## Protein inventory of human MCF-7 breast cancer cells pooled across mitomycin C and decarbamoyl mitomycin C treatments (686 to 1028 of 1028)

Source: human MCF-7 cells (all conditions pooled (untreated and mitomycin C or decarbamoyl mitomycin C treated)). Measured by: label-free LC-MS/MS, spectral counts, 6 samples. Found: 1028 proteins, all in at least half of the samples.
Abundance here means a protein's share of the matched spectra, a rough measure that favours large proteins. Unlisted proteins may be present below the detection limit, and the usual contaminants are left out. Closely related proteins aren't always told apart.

| symbol | accession | protein | amount (%) |
| --- | --- | --- | --- |
| RCC2 | Q9P258 | Protein RCC2 | 0.021 |
| SET | Q01105 | Protein SET | 0.02 |
| RPS12 | P25398 | Small ribosomal subunit protein eS12 | 0.02 |
| ETF1 | P62495 | Eukaryotic peptide chain release factor subunit 1 | 0.02 |
| ALYREF | Q86V81 | THO complex subunit 4 | 0.02 |
| TRMT112 | Q9UI30 | Multifunctional methyltransferase subunit TRM112-like protein | 0.02 |
| GTPBP4 | Q9BZE4 | GTP-binding protein 4 | 0.02 |
| PARK7 | Q99497 | Parkinson disease protein 7 | 0.02 |
| ERP44 | Q9BS26 | Endoplasmic reticulum resident protein 44 | 0.02 |
| GATD3 | P0DPI2 | Glutamine amidotransferase-like class 1 domain-containing protein 3, mitochondrial | 0.019 |
| ECH1 | Q13011 | Delta(3,5)-Delta(2,4)-dienoyl-CoA isomerase, mitochondrial | 0.019 |
| PSME1 | Q06323 | Proteasome activator complex subunit 1 | 0.019 |
| DLAT | P10515 | Dihydrolipoyllysine-residue acetyltransferase component of pyruvate dehydrogenase complex, mitochondrial | 0.019 |
| SPTLC1 | O15269 | Serine palmitoyltransferase 1 | 0.019 |
| HEATR6 | Q6AI08 | HEAT repeat-containing protein 6 | 0.019 |
| ABAT | P80404 | 4-aminobutyrate aminotransferase, mitochondrial | 0.019 |
| LGALS3BP | Q08380 | Galectin-3-binding protein | 0.019 |
| PRKCSH | P14314 | Glucosidase 2 subunit beta | 0.019 |
| WASHC5 | Q12768 | WASH complex subunit 5 | 0.019 |
| GTF2I | P78347 | General transcription factor II-I | 0.019 |
| LARS1 | Q9P2J5 | Leucine--tRNA ligase, cytoplasmic | 0.019 |
| AHSA1 | O95433 | Activator of 90 kDa heat shock protein ATPase homolog 1 | 0.019 |
| FBP1 | P09467 | Fructose-1,6-bisphosphatase 1 | 0.019 |
| AP1G1 | O43747 | AP-1 complex subunit gamma-1 | 0.019 |
| STAT3 | P40763 | Signal transducer and activator of transcription 3 | 0.019 |
| DDX27 | Q96GQ7 | Probable ATP-dependent RNA helicase DDX27 | 0.019 |
| ALDH6A1 | Q02252 | Methylmalonate-semialdehyde/malonate-semialdehyde dehydrogenase [acylating], mitochondrial | 0.019 |
| SQSTM1 | Q13501 | Sequestosome-1 | 0.019 |
| UMPS | P11172 | Uridine 5'-monophosphate synthase | 0.019 |
| RAC1 | P63000 | Ras-related C3 botulinum toxin substrate 1 | 0.019 |
| SETSIP/SET | P0DME0 | Protein SETSIP | 0.019 |
| EIF3L | Q9Y262 | Eukaryotic translation initiation factor 3 subunit L | 0.019 |
| MCM6 | Q14566 | DNA replication licensing factor MCM6 | 0.019 |
| PSMD3 | O43242 | 26S proteasome non-ATPase regulatory subunit 3 | 0.019 |
| DDX1 | Q92499 | ATP-dependent RNA helicase DDX1 | 0.019 |
| CDC42 | P60953 | Cell division control protein 42 homolog | 0.019 |
| ACSF3 | Q4G176 | Malonate--CoA ligase ACSF3, mitochondrial | 0.018 |
| TBL2 | Q9Y4P3 | Transducin beta-like protein 2 | 0.017 |
| CSK | P41240 | Tyrosine-protein kinase CSK | 0.017 |
| DNAJC3 | Q13217 | DnaJ homolog subfamily C member 3 | 0.017 |
| ATP1A2 | P50993 | Sodium/potassium-transporting ATPase subunit alpha-2 | 0.017 |
| RAB5B | P61020 | Ras-related protein Rab-5B | 0.017 |
| PRKAR1A | P10644 | cAMP-dependent protein kinase type I-alpha regulatory subunit | 0.017 |
| ATP5PF | P18859 | ATP synthase peripheral stalk subunit F6, mitochondrial | 0.017 |
| FAM120A | Q9NZB2 | Constitutive coactivator of PPAR-gamma-like protein 1 | 0.017 |
| RECQL | P46063 | ATP-dependent DNA helicase Q1 | 0.017 |
| SSR1 | P43307 | Translocon-associated protein subunit alpha | 0.017 |
| PAPSS1 | O43252 | Bifunctional 3'-phosphoadenosine 5'-phosphosulfate synthase 1 | 0.017 |
| KPNA4 | O00629 | Importin subunit alpha-3 | 0.017 |
| HSPA4 | P34932 | Heat shock 70 kDa protein 4 | 0.017 |
| NDUFS8 | O00217 | NADH dehydrogenase [ubiquinone] iron-sulfur protein 8, mitochondrial | 0.017 |
| TJP1 | Q07157 | Tight junction protein 1 | 0.017 |
| STIP1 | P31948 | Stress-induced-phosphoprotein 1 | 0.017 |
| SAP18 | O00422 | Histone deacetylase complex subunit SAP18 | 0.017 |
| MSH2 | P43246 | DNA mismatch repair protein Msh2 | 0.017 |
| RDH11 | Q8TC12 | Retinol dehydrogenase 11 | 0.017 |
| SNRPD3 | P62318 | Small nuclear ribonucleoprotein Sm D3 | 0.017 |
| OGA | O60502 | Protein O-GlcNAcase | 0.017 |
| ERP29 | P30040 | Endoplasmic reticulum resident protein 29 | 0.017 |
| TBK1 | Q9UHD2 | Serine/threonine-protein kinase TBK1 | 0.017 |
| DNPEP | Q9ULA0 | Aspartyl aminopeptidase | 0.017 |
| SART1 | O43290 | U4/U6.U5 tri-snRNP-associated protein 1 | 0.017 |
| ATP6V0D1 | P61421 | V-type proton ATPase subunit d 1 | 0.017 |
| WARS1 | P23381 | Tryptophan--tRNA ligase, cytoplasmic | 0.017 |
| RPS27A | P62979 | Ubiquitin-ribosomal protein eS31 fusion protein | 0.017 |
| UPF1 | Q92900 | Regulator of nonsense transcripts 1 | 0.017 |
| ADAR | P55265 | Double-stranded RNA-specific adenosine deaminase | 0.017 |
| CA2 | P00918 | Carbonic anhydrase 2 | 0.017 |
| NUDCD2 | Q8WVJ2 | NudC domain-containing protein 2 | 0.017 |
| PGAM5 | Q96HS1 | Serine/threonine-protein phosphatase PGAM5, mitochondrial | 0.015 |
| ABCF1 | Q8NE71 | ATP-binding cassette sub-family F member 1 | 0.015 |
| PREX1 | Q8TCU6 | Phosphatidylinositol 3,4,5-trisphosphate-dependent Rac exchanger 1 protein | 0.015 |
| PDHB | P11177 | Pyruvate dehydrogenase E1 component subunit beta, mitochondrial | 0.015 |
| FLOT2 | Q14254 | Flotillin-2 | 0.015 |
| CPNE1 | Q99829 | Copine-1 | 0.015 |
| FARSB | Q9NSD9 | Phenylalanine--tRNA ligase beta subunit | 0.015 |
| COPE | O14579 | Coatomer subunit epsilon | 0.015 |
| CIAO1 | O76071 | Probable cytosolic iron-sulfur protein assembly protein CIAO1 | 0.015 |
| NQO1 | P15559 | NAD(P)H dehydrogenase [quinone] 1 | 0.015 |
| TMEM109 | Q9BVC6 | Voltage-gated monoatomic cation channel TMEM109 | 0.015 |
| SLC27A3 | Q5K4L6 | Long-chain fatty acid transport protein 3 | 0.015 |
| MVK | Q03426 | Mevalonate kinase | 0.015 |
| ADK | P55263 | Adenosine kinase | 0.015 |
| LTA4H | P09960 | Leukotriene A-4 hydrolase | 0.015 |
| RPS16 | P62249 | Small ribosomal subunit protein uS9 | 0.015 |
| AIMP1 | Q12904 | Aminoacyl tRNA synthase complex-interacting multifunctional protein 1 | 0.015 |
| RPL32 | P62910 | Large ribosomal subunit protein eL32 | 0.015 |
| FAF2 | Q96CS3 | FAS-associated factor 2 | 0.015 |
| SNRPA1 | P09661 | U2 small nuclear ribonucleoprotein A' | 0.015 |
| TEX10 | Q9NXF1 | Testis-expressed protein 10 | 0.015 |
| HM13 | Q8TCT9 | Signal peptide peptidase | 0.015 |
| ARF6 | P62330 | ADP-ribosylation factor 6 | 0.015 |
| ATP2B1 | P20020 | Plasma membrane calcium-transporting ATPase 1 | 0.015 |
| GPI | P06744 | Glucose-6-phosphate isomerase | 0.015 |
| MT-CO2 | P00403 | Cytochrome c oxidase subunit 2 | 0.015 |
| NAPG | Q99747 | Gamma-soluble NSF attachment protein | 0.015 |
| RPS20 | P60866 | Small ribosomal subunit protein uS10 | 0.015 |
| RAP2C | Q9Y3L5 | Ras-related protein Rap-2c | 0.015 |
| ABHD11 | Q8NFV4 | sn-1-specific diacylglycerol lipase ABHD11 | 0.015 |
| MECP2 | P51608 | Methyl-CpG-binding protein 2 | 0.015 |
| AKT1 | P31749 | RAC-alpha serine/threonine-protein kinase | 0.015 |
| MGST3 | O14880 | Glutathione S-transferase 3, mitochondrial | 0.015 |
| NUBP2 | Q9Y5Y2 | Cytosolic Fe-S cluster assembly factor NUBP2 | 0.015 |
| GPD1L | Q8N335 | Glycerol-3-phosphate dehydrogenase 1-like protein | 0.015 |
| SAR1A | Q9NR31 | Small COPII coat GTPase SAR1A | 0.015 |
| QARS1 | P47897 | Glutamine--tRNA ligase | 0.015 |
| KPNA1 | P52294 | Importin subunit alpha-5 | 0.015 |
| PARP1 | P09874 | Poly [ADP-ribose] polymerase 1 | 0.015 |
| FAAH | O00519 | Fatty-acid amide hydrolase 1 | 0.015 |
| YWHAH | Q04917 | 14-3-3 protein eta | 0.015 |
| XPO5 | Q9HAV4 | Exportin-5 | 0.015 |
| SEPTIN7 | Q16181 | Septin-7 | 0.013 |
| H2AC1 | Q96QV6 | Histone H2A type 1-A | 0.013 |
| CLTB | P09497 | Clathrin light chain B | 0.013 |
| SRRM2 | Q9UQ35 | Serine/arginine repetitive matrix protein 2 | 0.013 |
| COPZ1 | P61923 | Coatomer subunit zeta-1 | 0.013 |
| VPS26A | O75436 | Vacuolar protein sorting-associated protein 26A | 0.013 |
| NOP9 | Q86U38 | Nucleolar protein 9 | 0.013 |
| TMED4 | Q7Z7H5 | Transmembrane emp24 domain-containing protein 4 | 0.013 |
| CCDC6 | Q16204 | Coiled-coil domain-containing protein 6 | 0.013 |
| NANS | Q9NR45 | N-acetylneuraminate-9-phosphate synthase | 0.013 |
| EIF4A2 | Q14240 | Eukaryotic initiation factor 4A-II | 0.013 |
| MAGT1 | Q9H0U3 | Dolichyl-diphosphooligosaccharide--protein glycosyltransferase subunit MAGT1 | 0.013 |
| NARS1 | O43776 | Asparagine--tRNA ligase, cytoplasmic | 0.013 |
| PDHA1 | P08559 | Pyruvate dehydrogenase E1 component subunit alpha, somatic form, mitochondrial | 0.013 |
| MRPL49 | Q13405 | Large ribosomal subunit protein mL49 | 0.013 |
| CAPNS1 | P04632 | Calpain small subunit 1 | 0.013 |
| ARF5 | P84085 | ADP-ribosylation factor 5 | 0.013 |
| PDCD6IP | Q8WUM4 | Programmed cell death 6-interacting protein | 0.013 |
| SNU13 | P55769 | NHP2-like protein 1 | 0.013 |
| AKR1A1 | P14550 | Aldo-keto reductase family 1 member A1 | 0.013 |
| SMARCA5 | O60264 | SWI/SNF-related matrix-associated actin-dependent regulator of chromatin subfamily A member 5 | 0.013 |
| XPOT | O43592 | Exportin-T | 0.013 |
| DNAAF5 | Q86Y56 | Dynein axonemal assembly factor 5 | 0.013 |
| ARPC1B | O15143 | Actin-related protein 2/3 complex subunit 1B | 0.013 |
| FAU | P62861 | Ubiquitin-like FUBI-ribosomal protein eS30 fusion protein | 0.013 |
| HPCAL1 | P37235 | Hippocalcin-like protein 1 | 0.013 |
| TACSTD2 | P09758 | Tumor-associated calcium signal transducer 2 | 0.013 |
| ITGAV | P06756 | Integrin alpha-V | 0.013 |
| SLC27A2 | O14975 | Long-chain fatty acid transport protein 2 | 0.013 |
| ENDOD1 | O94919 | Endonuclease domain-containing 1 protein | 0.013 |
| PITPNA | Q00169 | Phosphatidylinositol transfer protein alpha isoform | 0.013 |
| H2AC20/H2AC18 | Q16777 | Histone H2A type 2-C | 0.013 |
| H3C15 | Q71DI3 | Histone H3.2 | 0.013 |
| SLC25A3 | Q00325 | Solute carrier family 25 member 3 | 0.013 |
| AP2A1 | O95782 | AP-2 complex subunit alpha-1 | 0.013 |
| EFL1 | Q7Z2Z2 | Elongation factor-like GTPase 1 | 0.013 |
| CALU | O43852 | Calumenin | 0.013 |
| ATP5MG/ATP5MGL | O75964 | ATP synthase F(0) complex subunit g, mitochondrial | 0.013 |
| ACACA | Q13085 | Acetyl-CoA carboxylase 1 | 0.013 |
| NCLN | Q969V3 | BOS complex subunit NCLN | 0.013 |
| OLA1 | Q9NTK5 | Obg-like ATPase 1 | 0.013 |
| ILF2 | Q12905 | Interleukin enhancer-binding factor 2 | 0.013 |
| SRP72 | O76094 | Signal recognition particle subunit SRP72 | 0.013 |
| G3BP1 | Q13283 | Ras GTPase-activating protein-binding protein 1 | 0.013 |
| CTNNA1 | P35221 | Catenin alpha-1 | 0.013 |
| CSRP1 | P21291 | Cysteine and glycine-rich protein 1 | 0.013 |
| SCRIB | Q14160 | Protein scribble homolog | 0.012 |
| LNPEP | Q9UIQ6 | Leucyl-cystinyl aminopeptidase | 0.011 |
| NDUFA2 | O43678 | NADH dehydrogenase [ubiquinone] 1 alpha subcomplex subunit 2 | 0.011 |
| SRRM1 | Q8IYB3 | Serine/arginine repetitive matrix protein 1 | 0.011 |
| GPRC5A | Q8NFJ5 | Retinoic acid-induced protein 3 | 0.011 |
| DDX23 | Q9BUQ8 | Probable ATP-dependent RNA helicase DDX23 | 0.011 |
| PSME2 | Q9UL46 | Proteasome activator complex subunit 2 | 0.011 |
| NEDD4 | P46934 | E3 ubiquitin-protein ligase NEDD4 | 0.011 |
| THRAP3 | Q9Y2W1 | Thyroid hormone receptor-associated protein 3 | 0.011 |
| CAPZA1 | P52907 | F-actin-capping protein subunit alpha-1 | 0.011 |
| PDPR | Q8NCN5 | Pyruvate dehydrogenase phosphatase regulatory subunit, mitochondrial | 0.011 |
| LAS1L | Q9Y4W2 | Ribosomal biogenesis protein LAS1L | 0.011 |
| ACSF2 | Q96CM8 | Medium-chain acyl-CoA ligase ACSF2, mitochondrial | 0.011 |
| TKFC | Q3LXA3 | Triokinase/FMN cyclase | 0.011 |
| PHF2 | O75151 | Lysine-specific demethylase PHF2 | 0.011 |
| EIF3CL/EIF3C | B5ME19 | Eukaryotic translation initiation factor 3 subunit C-like protein | 0.011 |
| RAB14 | P61106 | Ras-related protein Rab-14 | 0.011 |
| IDH1 | O75874 | Isocitrate dehydrogenase [NADP] cytoplasmic | 0.011 |
| RTN3 | O95197 | Reticulon-3 | 0.011 |
| CCAR2 | Q8N163 | Cell cycle and apoptosis regulator protein 2 | 0.011 |
| TBCD | Q9BTW9 | Tubulin-specific chaperone D | 0.011 |
| EIF4H | Q15056 | Eukaryotic translation initiation factor 4H | 0.011 |
| MLEC | Q14165 | Malectin | 0.011 |
| GSTK1 | Q9Y2Q3 | Glutathione S-transferase kappa 1 | 0.011 |
| GET3 | O43681 | ATPase GET3 | 0.011 |
| MVP | Q14764 | Major vault protein | 0.011 |
| PMVK | Q15126 | Phosphomevalonate kinase | 0.011 |
| UBA2 | Q9UBT2 | SUMO-activating enzyme subunit 2 | 0.011 |
| GNL1 | P36915 | Guanine nucleotide-binding protein-like 1 | 0.011 |
| ELAPOR1 | Q6UXG2 | Endosome/lysosome-associated apoptosis and autophagy regulator 1 | 0.011 |
| TIMM44 | O43615 | Mitochondrial import inner membrane translocase subunit TIM44 | 0.011 |
| CHCHD3 | Q9NX63 | MICOS complex subunit MIC19 | 0.011 |
| VMP1 | Q96GC9 | Vacuole membrane protein 1 | 0.011 |
| PREB | Q9HCU5 | Guanine nucleotide-exchange factor SEC12 | 0.011 |
| PTRH2 | Q9Y3E5 | Peptidyl-tRNA hydrolase 2, mitochondrial | 0.011 |
| AACS | Q86V21 | Acetoacetyl-CoA synthetase | 0.011 |
| PIP4K2C | Q8TBX8 | Phosphatidylinositol 5-phosphate 4-kinase type-2 gamma | 0.011 |
| NT5E | P21589 | 5'-nucleotidase | 0.011 |
| RPA1 | P27694 | Replication protein A 70 kDa DNA-binding subunit | 0.011 |
| PSMA6 | P60900 | Proteasome subunit alpha type-6 | 0.011 |
| TUBA3E | Q6PEY2 | Tubulin alpha-3E chain | 0.011 |
| SKP1 | P63208 | S-phase kinase-associated protein 1 | 0.011 |
| TPM2 | P07951 | Tropomyosin beta chain | 0.011 |
| AIFM1 | O95831 | Apoptosis-inducing factor 1, mitochondrial | 0.011 |
| PKP3 | Q9Y446 | Plakophilin-3 | 0.011 |
| CDK2 | P24941 | Cyclin-dependent kinase 2 | 0.011 |
| DNAJB1 | P25685 | DnaJ homolog subfamily B member 1 | 0.011 |
| MESD | Q14696 | LRP chaperone MESD | 0.011 |
| NDUFAB1 | O14561 | Acyl carrier protein, mitochondrial | 0.011 |
| CSNK2B | P67870 | Casein kinase II subunit beta | 0.011 |
| ERLEC1 | Q96DZ1 | Endoplasmic reticulum lectin 1 | 0.011 |
| ARFGAP2 | Q8N6H7 | ADP-ribosylation factor GTPase-activating protein 2 | 0.011 |
| SART3 | Q15020 | Spliceosome associated factor 3, U4/U6 recycling protein | 0.011 |
| RPL27A | P46776 | Large ribosomal subunit protein uL15 | 0.011 |
| INF2 | Q27J81 | Inverted formin-2 | 0.01 |
| EZR | P15311 | Ezrin | 0.01 |
| LRRC47 | Q8N1G4 | Leucine-rich repeat-containing protein 47 | 0.01 |
| ACBD3 | Q9H3P7 | Golgi resident protein GCP60 | 0.01 |
| UFL1 | O94874 | E3 UFM1-protein ligase 1 | 0.01 |
| NDUFA10 | O95299 | NADH dehydrogenase [ubiquinone] 1 alpha subcomplex subunit 10, mitochondrial | 0.0088 |
| TAX1BP3 | O14907 | Tax1-binding protein 3 | 0.0087 |
| USP14 | P54578 | Ubiquitin carboxyl-terminal hydrolase 14 | 0.0087 |
| NUCKS1 | Q9H1E3 | Nuclear ubiquitous casein and cyclin-dependent kinase substrate 1 | 0.0087 |
| TMED5 | Q9Y3A6 | Transmembrane emp24 domain-containing protein 5 | 0.0087 |
| EIF3A | Q14152 | Eukaryotic translation initiation factor 3 subunit A | 0.0087 |
| ATP1B3 | P54709 | Sodium/potassium-transporting ATPase subunit beta-3 | 0.0087 |
| RPS13 | P62277 | Small ribosomal subunit protein uS15 | 0.0087 |
| PSMD8 | P48556 | 26S proteasome non-ATPase regulatory subunit 8 | 0.0087 |
| TBL3 | Q12788 | Transducin beta-like protein 3 | 0.0087 |
| PPP2R2A | P63151 | Serine/threonine-protein phosphatase 2A 55 kDa regulatory subunit B alpha isoform | 0.0087 |
| SMAD9/SMAD3/SMAD2 | O15198 | Mothers against decapentaplegic homolog 9 | 0.0086 |
| AIP | O00170 | AH receptor-interacting protein | 0.0086 |
| NR2C2AP | Q86WQ0 | Nuclear receptor 2C2-associated protein | 0.0086 |
| CA12 | O43570 | Carbonic anhydrase 12 | 0.0086 |
| GLUD1 | P00367 | Glutamate dehydrogenase 1, mitochondrial | 0.0086 |
| UBE2D3/UBE2D2 | P61077 | Ubiquitin-conjugating enzyme E2 D3 | 0.0086 |
| SH3BGRL | O75368 | Adapter SH3BGRL | 0.0086 |
| RAB2A | P61019 | Ras-related protein Rab-2A | 0.0086 |
| SULT2B1 | O00204 | Sulfotransferase 2B1 | 0.0086 |
| NDUFV2 | P19404 | NADH dehydrogenase [ubiquinone] flavoprotein 2, mitochondrial | 0.0086 |
| C12orf57 | Q99622 | Protein C10 | 0.0086 |
| ABCE1 | P61221 | ATP-binding cassette sub-family E member 1 | 0.0086 |
| OGDH | Q02218 | 2-oxoglutarate dehydrogenase complex component E1 | 0.0086 |
| FUBP3 | Q96I24 | Far upstream element-binding protein 3 | 0.0086 |
| SRP9 | P49458 | Signal recognition particle 9 kDa protein | 0.0086 |
| TM9SF1 | O15321 | Transmembrane 9 superfamily member 1 | 0.0085 |
| DCTN1 | Q14203 | Dynactin subunit 1 | 0.0085 |
| UBE2M | P61081 | NEDD8-conjugating enzyme Ubc12 | 0.0085 |
| MYBBP1A | Q9BQG0 | Myb-binding protein 1A | 0.0085 |
| SMARCA4 | P51532 | SWI/SNF-related matrix-associated actin-dependent regulator of chromatin subfamily A member 4 | 0.0085 |
| EIF2S3 | P41091 | Eukaryotic translation initiation factor 2 subunit 3 | 0.0085 |
| TTLL12 | Q14166 | Tubulin--tyrosine ligase-like protein 12 | 0.0085 |
| EIF2S1 | P05198 | Eukaryotic translation initiation factor 2 subunit 1 | 0.0085 |
| FDXR | P22570 | NADPH:adrenodoxin oxidoreductase, mitochondrial | 0.0085 |
| ABHD12 | Q8N2K0 | Lysophosphatidylserine lipase ABHD12 | 0.0085 |
| AKR7A2 | O43488 | Aflatoxin B1 aldehyde reductase member 2 | 0.0085 |
| HNRNPD | Q14103 | Heterogeneous nuclear ribonucleoprotein D0 | 0.0085 |
| ACAD9 | Q9H845 | Complex I assembly factor ACAD9, mitochondrial | 0.0085 |
| VPS45 | Q9NRW7 | Vacuolar protein sorting-associated protein 45 | 0.0085 |
| PPP6C | O00743 | Serine/threonine-protein phosphatase 6 catalytic subunit | 0.0085 |
| PAK2 | Q13177 | Serine/threonine-protein kinase PAK 2 | 0.0085 |
| WDR77 | Q9BQA1 | Methylosome protein WDR77 | 0.0084 |
| RBMX | P38159 | RNA-binding motif protein, X chromosome | 0.0084 |
| STK25/STK26 | O00506 | Serine/threonine-protein kinase 25 | 0.0084 |
| MPST | P25325 | 3-mercaptopyruvate sulfurtransferase | 0.0084 |
| SNX3 | O60493 | Sorting nexin-3 | 0.0084 |
| CBX5 | P45973 | Chromobox protein homolog 5 | 0.0083 |
| ATP12A | P54707 | Potassium-transporting ATPase alpha chain 2 | 0.0082 |
| CAP1 | Q01518 | Adenylyl cyclase-associated protein 1 | 0.0067 |
| PSMA1 | P25786 | Proteasome subunit alpha type-1 | 0.0066 |
| GALE | Q14376 | UDP-glucose 4-epimerase | 0.0066 |
| MSH6 | P52701 | DNA mismatch repair protein Msh6 | 0.0065 |
| NOP2 | P46087 | 28S rRNA (cytosine(4447)-C(5))-methyltransferase | 0.0065 |
| CLNS1A | P54105 | Methylosome subunit pICln | 0.0065 |
| OCIAD1 | Q9NX40 | OCIA domain-containing protein 1 | 0.0065 |
| CLTCL1 | P53675 | Clathrin heavy chain 2 | 0.0065 |
| BAZ1B | Q9UIG0 | Tyrosine-protein kinase BAZ1B | 0.0065 |
| VPS29 | Q9UBQ0 | Vacuolar protein sorting-associated protein 29 | 0.0065 |
| CDH1 | P12830 | Cadherin-1 | 0.0065 |
| PRPF4 | O43172 | U4/U6 small nuclear ribonucleoprotein Prp4 | 0.0065 |
| PEX14 | O75381 | Peroxisomal membrane protein PEX14 | 0.0065 |
| CHLSN | Q9BRJ6 | Protein cholesin | 0.0065 |
| SRSF5 | Q13243 | Serine/arginine-rich splicing factor 5 | 0.0065 |
| DHX36 | Q9H2U1 | ATP-dependent DNA/RNA helicase DHX36 | 0.0064 |
| YARS1 | P54577 | Tyrosine--tRNA ligase, cytoplasmic | 0.0064 |
| CYB5R1 | Q9UHQ9 | NADH-cytochrome b5 reductase 1 | 0.0064 |
| EMC3 | Q9P0I2 | ER membrane protein complex subunit 3 | 0.0064 |
| SYTL2 | Q9HCH5 | Synaptotagmin-like protein 2 | 0.0064 |
| TMX2 | Q9Y320 | Thioredoxin-related transmembrane protein 2 | 0.0064 |
| ADI1 | Q9BV57 | Acireductone dioxygenase | 0.0064 |
| BUB3 | O43684 | Mitotic checkpoint protein BUB3 | 0.0064 |
| RPL27 | P61353 | Large ribosomal subunit protein eL27 | 0.0064 |
| LMAN1 | P49257 | Protein ERGIC-53 | 0.0063 |
| CHMP1A | Q9HD42 | Charged multivesicular body protein 1a | 0.0063 |
| FKBP8 | Q14318 | Peptidyl-prolyl cis-trans isomerase FKBP8 | 0.0063 |
| SH3GLB2 | Q9NR46 | Endophilin-B2 | 0.0063 |
| ENO3 | P13929 | Beta-enolase | 0.0063 |
| DDX42 | Q86XP3 | ATP-dependent RNA helicase DDX42 | 0.0063 |
| RAB21 | Q9UL25 | Ras-related protein Rab-21 | 0.0063 |
| VARS1 | P26640 | Valine--tRNA ligase | 0.0063 |
| COIL | P38432 | Coilin | 0.0063 |
| H2BC1 | Q96A08 | Histone H2B type 1-A | 0.0063 |
| NAGK | Q9UJ70 | N-acetyl-D-glucosamine kinase | 0.0063 |
| PGRMC2 | O15173 | Membrane-associated progesterone receptor component 2 | 0.0062 |
| SEC24A | O95486 | Protein transport protein Sec24A | 0.0062 |
| MUC5B | Q9HC84 | Mucin-5B | 0.0044 |
| RPL38 | P63173 | Large ribosomal subunit protein eL38 | 0.0044 |
| PRP4K | Q13523 | Serine/threonine-protein kinase PRP4 homolog | 0.0044 |
| LUC7L | Q9NQ29 | Putative RNA-binding protein Luc7-like 1 | 0.0044 |
| RAB8A | P61006 | Ras-related protein Rab-8A | 0.0044 |
| AIMP2 | Q13155 | Aminoacyl tRNA synthase complex-interacting multifunctional protein 2 | 0.0044 |
| BCLAF1 | Q9NYF8 | Bcl-2-associated transcription factor 1 | 0.0043 |
| MAP2K2 | P36507 | Dual specificity mitogen-activated protein kinase kinase 2 | 0.0043 |
| NUP88 | Q99567 | Nuclear pore complex protein Nup88 | 0.0043 |
| FKBP2 | P26885 | Peptidyl-prolyl cis-trans isomerase FKBP2 | 0.0043 |
| PREP | P48147 | Prolyl endopeptidase | 0.0043 |
| VAPB | O95292 | Vesicle-associated membrane protein-associated protein B/C | 0.0043 |
| MAOB | P27338 | Amine oxidase [flavin-containing] B | 0.0043 |
| ACTR2 | P61160 | Actin-related protein 2 | 0.0043 |
| SEPTIN9 | Q9UHD8 | Septin-9 | 0.0043 |
| ACOT8 | O14734 | Acyl-coenzyme A thioesterase 8 | 0.0043 |
| GFUS | Q13630 | GDP-L-fucose synthase | 0.0043 |
| TARS1 | P26639 | Threonine--tRNA ligase 1, cytoplasmic | 0.0043 |
| SPTBN2 | O15020 | Spectrin beta chain, non-erythrocytic 2 | 0.0043 |
| FXR2 | P51116 | RNA-binding protein FXR2 | 0.0043 |
| GLO1 | Q04760 | Lactoylglutathione lyase | 0.0043 |
| ACSL3 | O95573 | Fatty acid CoA ligase Acsl3 | 0.0043 |
| HAT1 | O14929 | Histone acetyltransferase type B catalytic subunit | 0.0043 |
| ATP6V1B2 | P21281 | V-type proton ATPase subunit B, brain isoform | 0.0043 |
| DRAP1 | Q14919 | Dr1-associated corepressor | 0.0043 |
| COX7A2 | P14406 | Cytochrome c oxidase subunit 7A2, mitochondrial | 0.0043 |
| CD59 | P13987 | CD59 glycoprotein | 0.0043 |
| ARFGAP1 | Q8N6T3 | ADP-ribosylation factor GTPase-activating protein 1 | 0.0043 |
| LARP7 | Q4G0J3 | La-related protein 7 | 0.0043 |
| FUBP1 | Q96AE4 | Far upstream element-binding protein 1 | 0.0043 |
| NOSIP | Q9Y314 | Nitric oxide synthase-interacting protein | 0.0043 |
| SLC6A14 | Q9UN76 | Sodium- and chloride-dependent neutral and basic amino acid transporter B(0+) | 0.0043 |
| PPP5C | P53041 | Serine/threonine-protein phosphatase 5 | 0.0042 |
| GIPC1 | O14908 | PDZ domain-containing protein GIPC1 | 0.0042 |
| SCP2 | P22307 | Sterol carrier protein 2 | 0.0042 |
| CPSF6 | Q16630 | Cleavage and polyadenylation specificity factor subunit 6 | 0.0042 |
| TNPO2 | O14787 | Transportin-2 | 0.0042 |
| TPT1 | P13693 | Translationally-controlled tumor protein | 0.0042 |
| SAE1 | Q9UBE0 | SUMO-activating enzyme subunit 1 | 0.0042 |
| SCFD1 | Q8WVM8 | Sec1 family domain-containing protein 1 | 0.0041 |
| MMS19 | Q96T76 | MMS19 nucleotide excision repair protein homolog | 0.0041 |